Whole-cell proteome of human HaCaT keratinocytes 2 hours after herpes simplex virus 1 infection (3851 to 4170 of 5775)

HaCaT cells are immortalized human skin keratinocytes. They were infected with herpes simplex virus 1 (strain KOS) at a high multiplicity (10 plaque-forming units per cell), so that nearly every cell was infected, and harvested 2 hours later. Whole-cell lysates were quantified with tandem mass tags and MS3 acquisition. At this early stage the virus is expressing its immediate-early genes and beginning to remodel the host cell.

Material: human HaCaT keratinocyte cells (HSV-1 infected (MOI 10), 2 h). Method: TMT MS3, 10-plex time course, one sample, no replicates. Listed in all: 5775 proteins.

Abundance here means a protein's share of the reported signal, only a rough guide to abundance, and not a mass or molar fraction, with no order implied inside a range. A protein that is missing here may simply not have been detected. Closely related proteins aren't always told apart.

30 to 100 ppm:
• ABCC3 – ATP-binding cassette sub-family C member 3
• ACAA1 – 3-ketoacyl-CoA thiolase, peroxisomal
• ACAD8 – Isobutyryl-CoA dehydrogenase, mitochondrial
• ACYP1 – Acylphosphatase-1
• ADAT1 – tRNA-specific adenosine deaminase 1
• ADD1 – Alpha-adducin
• ADISSP – Adipose-secreted signaling protein
• AGRN – Agrin
• AKT1S1 – Proline-rich AKT1 substrate 1
• ALAD – Delta-aminolevulinic acid dehydratase
• ALG9 – Alpha-1,2-mannosyltransferase ALG9
• ANK3 – Ankyrin-3
• AP3S1 – AP-3 complex subunit sigma-1
• APOO – MICOS complex subunit MIC26
• ARHGAP12 – Rho GTPase-activating protein 12
• ARIH2 – E3 ubiquitin-protein ligase ARIH2
• ARRB1 – Beta-arrestin-1
• ATPAF1 – ATP synthase mitochondrial F1 complex assembly factor 1
• AUH – Methylglutaconyl-CoA hydratase, mitochondrial
• AUP1 – Lipid droplet-regulating VLDL assembly factor AUP1
• BAG1 – BAG family molecular chaperone regulator 1
• BCAR3 – Breast cancer anti-estrogen resistance protein 3
• BCS1L – Mitochondrial chaperone BCS1
• BECN1 – Beclin-1
• BLTP3B – Bridge-like lipid transfer protein family member 3B
• BRD3 – Bromodomain-containing protein 3
• BRD9 – Bromodomain-containing protein 9
• BTBD2 – BTB/POZ domain-containing protein 2
• BUD13 – BUD13 homolog
• C8orf33 – UPF0488 protein C8orf33
• CAP2 – Adenylyl cyclase-associated protein 2
• CASKIN2 – Caskin-2
• CASZ1 – Zinc finger protein castor homolog 1
• CBLL1 – E3 ubiquitin-protein ligase Hakai
• CBX8 – Chromobox protein homolog 8
• CCDC22 – Coiled-coil domain-containing protein 22
• CCDC59 – Thyroid transcription factor 1-associated protein 26
• CCDC90B – Coiled-coil domain-containing protein 90B, mitochondrial
• CCNB1 – G2/mitotic-specific cyclin-B1
• CDC34 – Ubiquitin-conjugating enzyme E2 R1
• CDC37L1 – Hsp90 co-chaperone Cdc37-like 1
• CDC6 – Cell division control protein 6 homolog
• CDCA3 – Cell division cycle-associated protein 3
• CDK9 – Cyclin-dependent kinase 9
• CEP152 – Centrosomal protein of 152 kDa
• CEP97 – Centrosomal protein of 97 kDa
• CFAP100 – Cilia- and flagella-associated protein 100
• CHURC1 – Protein Churchill
• CIAO1 – Probable cytosolic iron-sulfur protein assembly protein CIAO1
• CKS2 – Cyclin-dependent kinases regulatory subunit 2
• CLDN7 – Claudin-7
• CMC4 – Cx9C motif-containing protein 4
• CNNM4 – Metal transporter CNNM4
• CNOT11 – CCR4-NOT transcription complex subunit 11
• CNPY3 – Protein canopy homolog 3
• COA8 – Cytochrome c oxidase assembly factor 8
• COG7 – Conserved oligomeric Golgi complex subunit 7
• COMMD8 – COMM domain-containing protein 8
• COPS7B – COP9 signalosome complex subunit 7b
• COQ8A – Atypical kinase COQ8A, mitochondrial
• CORO1A – Coronin-1A
• COX17 – Cytochrome c oxidase copper chaperone
• COX19 – Cytochrome c oxidase assembly protein COX19
• CREB1 – Cyclic AMP-responsive element-binding protein 1
• CREBBP – CREB-binding protein
• CRTAP – Cartilage-associated protein
• CSNK1E – Casein kinase I isoform epsilon
• CUTA – Protein CutA
• CXorf38 – Uncharacterized protein CXorf38
• DAG1 – Dystroglycan 1
• DAZAP1 – DAZ-associated protein 1
• DCUN1D1 – DCN1-like protein 1
• DDB2 – DNA damage-binding protein 2
• DDI2 – Protein DDI1 homolog 2
• DDX55 – ATP-dependent RNA helicase DDX55
• DHODH – Dihydroorotate dehydrogenase (quinone), mitochondrial
• DNAJA4 – DnaJ homolog subfamily A member 4
• DNPEP – Aspartyl aminopeptidase
• DOCK1 – Dedicator of cytokinesis protein 1
• EMC2 – ER membrane protein complex subunit 2
• EML2 – Echinoderm microtubule-associated protein-like 2
• EML3 – Echinoderm microtubule-associated protein-like 3
• ERCC3 – General transcription and DNA repair factor IIH helicase/translocase subunit XPB
• ESRRA – Steroid hormone receptor ERR1
• ETHE1 – Persulfide dioxygenase ETHE1, mitochondrial
• EXPH5 – Exophilin-5
• FADD – FAS-associated death domain protein
• FAM107B – Protein FAM107B
• FBXO38 – F-box only protein 38
• FIS1 – Mitochondrial fission 1 protein
• FKBP9 – Peptidyl-prolyl cis-trans isomerase FKBP9
• FLAD1 – FAD synthase
• FST – Follistatin
• FTH1 – Ferritin heavy chain
• FUNDC2 – FUN14 domain-containing protein 2
• FUT8 – Alpha-(1,6)-fucosyltransferase
• FZD6 – Frizzled-6
• GALM – Galactose mutarotase
• GALNT6 – Polypeptide N-acetylgalactosaminyltransferase 6
• GAR1 – H/ACA ribonucleoprotein complex subunit 1
• GEN1 – Flap endonuclease GEN homolog 1
• GFER – FAD-linked sulfhydryl oxidase ALR
• GINS1 – DNA replication complex GINS protein PSF1
• GINS3 – DNA replication complex GINS protein PSF3
• GINS4 – DNA replication complex GINS protein SLD5
• GLB1L2 – Beta-galactosidase-1-like protein 2
• GLRX5 – Glutaredoxin-related protein 5, mitochondrial
• GLUL – Glutamine synthetase
• GNA15 – Guanine nucleotide-binding protein subunit alpha-15
• GOPC – Golgi-associated PDZ and coiled-coil motif-containing protein
• GPAT3 – Glycerol-3-phosphate acyltransferase 3
• GPATCH2 – G patch domain-containing protein 2
• GPNMB – Transmembrane glycoprotein NMB
• HAUS4 – HAUS augmin-like complex subunit 4
• HDAC3 – Histone deacetylase 3
• HDAC7 – Histone deacetylase 7
• HLA-F – HLA class I histocompatibility antigen, alpha chain F
• HMGA2 – High mobility group protein HMGI-C
• HMGN4 – High mobility group nucleosome-binding domain-containing protein 4
• HPF1 – Histone PARylation factor 1
• HSCB – Iron-sulfur cluster co-chaperone protein HscB
• HSD17B7 – 3-keto-steroid reductase/17-beta-hydroxysteroid dehydrogenase 7
• HSPA12A – Heat shock 70 kDa protein 12A
• IFFO2 – Intermediate filament family orphan 2
• IFT52 – Intraflagellar transport protein 52 homolog
• IGFBP3 – Insulin-like growth factor-binding protein 3
• INAVA – Innate immunity activator protein
• INPP1 – Inositol polyphosphate 1-phosphatase
• INPPL1 – Phosphatidylinositol 3,4,5-trisphosphate 5-phosphatase 2
• INTS6 – Integrator complex subunit 6
• INTS8 – Integrator complex subunit 8
• ISG15 – Ubiquitin-like protein ISG15
• KCTD9 – BTB/POZ domain-containing protein KCTD9
• KEAP1 – Kelch-like ECH-associated protein 1
• KIF16B – Kinesin-like protein KIF16B
• KIFC1 – Kinesin-like protein KIFC1
• KLK10 – Kallikrein-10
• LCOR – Ligand-dependent corepressor
• LIPA – Lysosomal acid lipase/cholesteryl ester hydrolase
• LNPK – Endoplasmic reticulum junction formation protein lunapark
• LPP – Lipoma-preferred partner
• LRRC42 – Leucine-rich repeat-containing protein 42
• LSM3 – U6 snRNA-associated Sm-like protein LSm3
• LSR – Lipolysis-stimulated lipoprotein receptor
• MAP1LC3B – Microtubule-associated protein 1 light chain 3 beta
• MAP2K4 – Dual specificity mitogen-activated protein kinase kinase 4
• MAP3K2 – Mitogen-activated protein kinase kinase kinase 2
• MARS2 – Methionine--tRNA ligase, mitochondrial
• MAST4 – Microtubule-associated serine/threonine-protein kinase 4
• MBD3 – Methyl-CpG-binding domain protein 3
• MED20 – Mediator of RNA polymerase II transcription subunit 20
• MED27 – Mediator of RNA polymerase II transcription subunit 27
• MELK – Maternal embryonic leucine zipper kinase
• MEN1 – Menin
• METTL2B – tRNA N(3)-cytidine methyltransferase METTL2B
• MICU2 – Calcium uptake protein 2, mitochondrial
• MIS18A – Protein Mis18-alpha
• MLLT1 – Protein ENL
• MMGT1 – ER membrane protein complex subunit 5
• MMS19 – MMS19 nucleotide excision repair protein homolog
• MOCS2 – Molybdopterin synthase catalytic subunit
• MRI1 – Methylthioribose-1-phosphate isomerase
• MRPL40 – Large ribosomal subunit protein mL40
• MRPL52 – Large ribosomal subunit protein mL52
• MRPL55 – Large ribosomal subunit protein mL55
• MRPS16 – Small ribosomal subunit protein bS16m
• MRPS6 – Small ribosomal subunit protein bS6m
• MRTFB – Myocardin-related transcription factor B
• MSI2 – RNA-binding protein Musashi homolog 2
• MT1F – Metallothionein-1F
• MTCH1 – Mitochondrial carrier homolog 1
• MTMR1 – Phosphatidylinositol-3-phosphate phosphatase MTMR1
• MTMR9 – Myotubularin-related protein 9
• MYD88 – Myeloid differentiation primary response protein MyD88
• MYO10 – Unconventional myosin-X
• NAB2 – NGFI-A-binding protein 2
• NAPRT – Nicotinate phosphoribosyltransferase
• NCAPH2 – Condensin-2 complex subunit H2
• NCBP2 – Nuclear cap-binding protein subunit 2
• NCOA6 – Nuclear receptor coactivator 6
• NDUFAF2 – NADH dehydrogenase [ubiquinone] 1 alpha subcomplex assembly factor 2
• NDUFAF7 – Protein arginine methyltransferase NDUFAF7, mitochondrial
• NDUFB4 – NADH dehydrogenase [ubiquinone] 1 beta subcomplex subunit 4
• NDUFS5 – NADH dehydrogenase [ubiquinone] iron-sulfur protein 5
• NECTIN2 – Nectin-2
• NFIC – Nuclear factor 1 C-type
• NHP2 – H/ACA ribonucleoprotein complex subunit 2
• NKAP – NF-kappa-B-activating protein
• NPAT – Protein NPAT
• NRG1 – Pro-neuregulin-1, membrane-bound isoform
• NSMAF – Protein FAN
• NSUN6 – tRNA (cytosine(72)-C(5))-methyltransferase NSUN6
• NT5C3B – 7-methylguanosine phosphate-specific 5'-nucleotidase
• NUBPL – Iron-sulfur cluster transfer protein NUBPL
• NUDT2 – Bis(5'-nucleosyl)-tetraphosphatase [asymmetrical]
• OSBPL1A – Oxysterol-binding protein-related protein 1
• PAK1 – Serine/threonine-protein kinase PAK 1
• PALM – Paralemmin-1
• PALS1 – Protein PALS1
• PAPOLG – Poly(A) polymerase gamma
• PC – Pyruvate carboxylase, mitochondrial
• PCYOX1 – Prenylcysteine oxidase 1
• PDPK1 – 3-phosphoinositide-dependent protein kinase 1
• PDZD8 – PDZ domain-containing protein 8
• PEPD – Xaa-Pro dipeptidase
• PEX11B – Peroxisomal membrane protein 11B
• PHC3 – Polyhomeotic-like protein 3
• PHKA1 – Phosphorylase b kinase regulatory subunit alpha, skeletal muscle isoform
• PIGBOS1 – Protein PIGBOS1
• PIGT – GPI-anchor transamidase component PIGT
• PIH1D1 – PIH1 domain-containing protein 1
• PKMYT1 – Membrane-associated tyrosine- and threonine-specific cdc2-inhibitory kinase
• PLEKHA2 – Pleckstrin homology domain-containing family A member 2
• PLEKHF2 – Pleckstrin homology domain-containing family F member 2
• PNISR – Arginine/serine-rich protein PNISR
• PNPLA4 – Patatin-like phospholipase domain-containing protein 4
• POLDIP2 – Polymerase delta-interacting protein 2
• POLR1F – DNA-directed RNA polymerase I subunit RPA43
• POLR2H – DNA-directed RNA polymerases I, II, and III subunit RPABC3
• POLR2K – DNA-directed RNA polymerases I, II, and III subunit RPABC4
• PPP1CA – Serine/threonine-protein phosphatase PP1-alpha catalytic subunit
• PPP2R5C – Serine/threonine-protein phosphatase 2A 56 kDa regulatory subunit gamma isoform
• PREB – Guanine nucleotide-exchange factor SEC12
• PRKD2 – Serine/threonine-protein kinase D2
• PRSS23 – Serine protease 23
• PRUNE1 – Exopolyphosphatase PRUNE1
• PSG3 – Pregnancy-specific beta-1-glycoprotein 3
• PSMG1 – Proteasome assembly chaperone 1
• PUS3 – tRNA pseudouridine(38/39) synthase
• PWP1 – Periodic tryptophan protein 1 homolog
• QTRT2 – Queuine tRNA-ribosyltransferase accessory subunit 2
• RABIF – Guanine nucleotide exchange factor MSS4
• RAC2 – Ras-related C3 botulinum toxin substrate 2
• RALGAPA1 – Ral GTPase-activating protein subunit alpha-1
• RALGAPB – Ral GTPase-activating protein subunit beta
• RC3H2 – Roquin-2
• RCL1 – RNA 3'-terminal phosphate cyclase-like protein
• REEP3 – Receptor expression-enhancing protein 3
• RGS19 – Regulator of G-protein signaling 19
• RIOK2 – Serine/threonine-protein kinase RIO2
• RNF113A – E3 ubiquitin-protein ligase RNF113A
• RP2 – Protein XRP2
• RPRD1A – Regulation of nuclear pre-mRNA domain-containing protein 1A
• RRAGC – Ras-related GTP-binding protein C
• RRP36 – Ribosomal RNA processing protein 36 homolog
• RSRC2 – Arginine/serine-rich coiled-coil protein 2
• SARS2 – Serine--tRNA ligase, mitochondrial
• SCAMP2 – Secretory carrier-associated membrane protein 2
• SCCPDH – Saccharopine dehydrogenase-like oxidoreductase
• SDC1 – Syndecan-1
• SEC61A1 – Protein transport protein Sec61 subunit alpha isoform 1
• SEC61B – Protein transport protein Sec61 subunit beta
• SEMA4B – Semaphorin-4B
• SH3BP5L – SH3 domain-binding protein 5-like
• SIK3 – Serine/threonine-protein kinase SIK3
• SINHCAF – SIN3-HDAC complex-associated factor
• SKA2 – Spindle and kinetochore-associated protein 2
• SLC25A15 – Mitochondrial ornithine transporter 1
• SLC30A1 – Proton-coupled zinc antiporter SLC30A1
• SMARCAD1 – SWI/SNF-related matrix-associated actin-dependent regulator of chromatin subfamily A containing DEAD/H box 1
• SMARCAL1 – SWI/SNF-related matrix-associated actin-dependent regulator of chromatin subfamily A-like protein 1
• SMARCB1 – SWI/SNF-related matrix-associated actin-dependent regulator of chromatin subfamily B member 1
• SMG5 – Nonsense-mediated mRNA decay factor SMG5
• SNIP1 – Smad nuclear-interacting protein 1
• SNX17 – Sorting nexin-17
• SP100 – Nuclear autoantigen Sp-100
• SREK1 – Splicing regulatory glutamine/lysine-rich protein 1
• SRGAP1 – SLIT-ROBO Rho GTPase-activating protein 1
• STRIP1 – Striatin-interacting protein 1
• SUN2 – SUN domain-containing protein 2
• SYF2 – Pre-mRNA-splicing factor SYF2
• TAF1 – Transcription initiation factor TFIID subunit 1
• TAF9B – Transcription initiation factor TFIID subunit 9B
• TBC1D10B – TBC1 domain family member 10B
• TENT4B – Terminal nucleotidyltransferase 4B
• THOC6 – THO complex subunit 6
• TIMELESS – Protein timeless homolog
• TIMM50 – Mitochondrial import inner membrane translocase subunit TIM50
• TMEM115 – Transmembrane protein 115
• TMEM70 – Transmembrane protein 70, mitochondrial
• TNRC6A – Trinucleotide repeat-containing gene 6A protein
• TOLLIP – Toll-interacting protein
• TOMM5 – Mitochondrial import receptor subunit TOM5 homolog
• TRIM4 – E3 ubiquitin-protein ligase TRIM4
• TRIM65 – E3 ubiquitin-protein ligase TRIM65
• TRMT1 – tRNA (guanine(26)-N(2))-dimethyltransferase
• TRMT2A – tRNA (uracil-5-)-methyltransferase homolog A
• TSPYL1 – Testis-specific Y-encoded-like protein 1
• TSTD1 – Thiosulfate:glutathione sulfurtransferase
• TTC17 – Tetratricopeptide repeat protein 17
• TTC19 – Tetratricopeptide repeat protein 19, mitochondrial
• TTC39C – Tetratricopeptide repeat protein 39C
• TTC5 – Tetratricopeptide repeat protein 5
• TTN – Titin
• TUBE1 – Tubulin epsilon chain
• TUFT1 – Tuftelin
• TXN2 – Thioredoxin, mitochondrial
• TYMP – Thymidine phosphorylase
• TYW1 – S-adenosyl-L-methionine-dependent tRNA 4-demethylwyosine synthase TYW1
• UBAC1 – Ubiquitin-associated domain-containing protein 1
• UBASH3B – Ubiquitin-associated and SH3 domain-containing protein B
• UBR1 – E3 ubiquitin-protein ligase UBR1
• UBR3 – E3 ubiquitin-protein ligase UBR3
• UQCC1 – Ubiquinol-cytochrome c reductase complex assembly factor 1
• USP3 – Ubiquitin carboxyl-terminal hydrolase 3
• VIRMA – Protein virilizer homolog
• VPS25 – Vacuolar protein-sorting-associated protein 25
• VPS37B – Vacuolar protein sorting-associated protein 37B
• WASH2P – WAS protein family homolog 2
• WWP2 – NEDD4-like E3 ubiquitin-protein ligase WWP2
• XPR1 – Solute carrier family 53 member 1
• YEATS2 – YEATS domain-containing protein 2
• ZBTB11 – Zinc finger and BTB domain-containing protein 11
• ZC3H8 – Zinc finger CCCH domain-containing protein 8
• ZNF280C – Zinc finger protein 280C
• ZNF281 – Zinc finger protein 281
• ZNF414 – Zinc finger protein 414
• ZNF706 – Zinc finger protein 706
• ZNF845 – Zinc finger protein 845
• ZWINT – Outer kinetochore KNL1 complex subunit ZWINT